**Arabidopsis thaliana RPL19B, Large ribosomal subunit protein eL19z**

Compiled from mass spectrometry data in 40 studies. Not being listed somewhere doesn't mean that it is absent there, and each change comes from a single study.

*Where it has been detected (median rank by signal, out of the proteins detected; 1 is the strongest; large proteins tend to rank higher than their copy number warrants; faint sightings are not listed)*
mature pollen | #280 of 3700 (1 study)
embryo | #280 of 1900 (1 study)
cell suspension culture | #710 of 4800 (1 study)
whole plant | #1500 of 4600 (5 studies, 740 to 2100)
seedling | #1600 of 5200 (10 studies, middle half 1100 to 2700)
seedling (Arabidopsis thaliana with Actinacidiphila bryophytorum) | #1100 of 2400 (1 study)
seedling (Arabidopsis thaliana with Actinacidiphila cocklensis) | #1100 of 2400 (1 study)
cultured cells | #1800 of 3500 (3 studies, 250 to 2000)
shoot | #2200 of 5200 (4 studies, 1500 to 3800)
root | #2600 of 6600 (5 studies, 360 to 3200)
rosette | #2000 of 3800 (3 studies, 1300 to 2200)
leaf | #2000 of 3200 (4 studies, 1100 to 2100)

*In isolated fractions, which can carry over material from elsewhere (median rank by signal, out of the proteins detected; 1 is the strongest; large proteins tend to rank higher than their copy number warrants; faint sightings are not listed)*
seed, polysomes | #240 of 5300 (1 study)
seed, monosomes | #380 of 6300 (1 study)
root, plasma membrane | #680 of 4800 (1 study)
leaf, cell wall | #530 of 2300 (1 study)
cultured cells, clathrin-coated vesicles | #1000 of 3400 (1 study)

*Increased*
Arabidopsis thaliana suspension cell cultures; phosphate vs phosphate-starved: 2.3x (n=4)
Arabidopsis thaliana suspension cell cultures; phosphate vs phosphite: 1.5x (n=4)
roots of 11-day-old Arabidopsis thaliana seedlings; 10 mM KNO3 vs 1 mM KNO3, in Col-0 wild type: 1.6x (n=4)

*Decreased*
Arabidopsis thaliana plants; nitrogen starvation vs control with nitrogen, in atg7 knockout: 3.3x (n=4)

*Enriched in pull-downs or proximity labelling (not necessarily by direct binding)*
anti-GFP pull-downs from nuclear extracts of induced inflorescences of Arabidopsis thaliana pSPL:SPL-GFP pAP1:AP1-GR ap1 cal plants at 9 days after induction vs nuclear extracts of induced inflorescences of Arabidopsis thaliana pSPL:SPL-GFP pAP1:AP1-GR ap1 cal plants at 9 days after induction; SPL-GFP anti-GFP pull-down vs input: 4.3x (n=4)
oligo(dT) RNA interactome capture pull-downs from leaves of mature Arabidopsis thaliana Col-0 plants; UV crosslinked vs non-crosslinked oligo(dT) capture: 5x (n=4)
immunoprecipitates from mitochondria-enriched fractions of Arabidopsis thaliana seedlings; RPL18 pull-down vs Col-0 control: quantified only in RPL18 IP (n=2)
streptavidin pull-downs of biotinylated proteins from Arabidopsis thaliana seedlings expressing TurboID; ERC1-TurboID pull-down vs TurboID alone: 4x (n=3)
streptavidin pull-downs from biotin-treated Arabidopsis thaliana seedlings expressing TurboID fusions; RSB-TurboID pull-down vs YFP-TurboID control: 2.1x (n=3)